# SHexCer 42:1;O3

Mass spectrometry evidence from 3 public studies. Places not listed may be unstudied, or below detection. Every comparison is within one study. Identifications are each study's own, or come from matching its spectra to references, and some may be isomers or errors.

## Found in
  superior frontal grey matter (Homo sapiens): 1 study
  superior frontal white matter (Homo sapiens): 1 study
  superior parietal grey matter (Homo sapiens): 1 study
  superior parietal white matter (Homo sapiens): 1 study
  HT-29 spheroids (Homo sapiens): 1 study
  brain (Mus musculus): 1 study

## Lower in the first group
  FTD with GRN mutation vs controls [postmortem superior frontal white matter of human brain]: 2.5-fold (n=6)